Small molecules identified in Burkholderia thailandensis E264 culture extracts

Burkholderia thailandensis is a soil bacterium closely related to the melioidosis pathogen Burkholderia pseudomallei and is often used as a safer model for it. These extracts come from monocultures of strain E264, grown as the bacterial-only reference in a study of the bacterium's interaction with mouse airway epithelial and macrophage cell lines. Compounds were named by matching their fragment spectra to public reference libraries.

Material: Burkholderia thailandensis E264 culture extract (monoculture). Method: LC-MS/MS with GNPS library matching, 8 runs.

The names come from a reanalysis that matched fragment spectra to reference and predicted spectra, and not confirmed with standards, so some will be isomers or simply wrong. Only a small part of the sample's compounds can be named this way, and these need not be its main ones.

1-Acetyl-beta-carboline: seen in 8 of 8 runs; 2-(2-Heptenyl)-3-methyl-4-quinolinol: seen in 8 of 8 runs; Harman: seen in 7 of 8 runs; 3-Hydroxydecanoyl glycine: seen in 5 of 8 runs.

2-(2-Heptenyl)-3-methyl-4-quinolinol belongs to the 4-hydroxy-3-methyl-2-alkylquinolines, a family of signalling and antimicrobial molecules characteristic of B. thailandensis and B. pseudomallei. The beta-carbolines harman and 1-acetyl-beta-carboline are tryptophan-derived alkaloids that several bacteria make.